# LPU83_3961 (Putative conserved protein), Rhizobium favelukesii

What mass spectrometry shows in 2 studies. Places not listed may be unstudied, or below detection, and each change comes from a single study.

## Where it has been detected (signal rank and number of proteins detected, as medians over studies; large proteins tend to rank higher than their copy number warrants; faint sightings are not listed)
- cultured cells | #250 of 3300 (1 study)

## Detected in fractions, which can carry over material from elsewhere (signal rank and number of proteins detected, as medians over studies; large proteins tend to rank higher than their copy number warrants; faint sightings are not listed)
- cultured cells, culture medium | #41 of 1000 (1 study)
- cultured cells, membranes | #510 of 2800 (1 study)